**hspb3 heat shock protein, alpha-crystallin-related, b3, Danio rerio [ENSDARP00000088297]**

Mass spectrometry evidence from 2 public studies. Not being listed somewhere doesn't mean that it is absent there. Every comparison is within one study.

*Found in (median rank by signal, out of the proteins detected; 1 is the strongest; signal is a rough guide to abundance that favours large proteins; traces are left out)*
ventricle	rank 2400 of 5000 (1 study)
atrium	rank 3200 of 5300 (1 study)
larval trunk	rank 3700 of 6800 (1 study)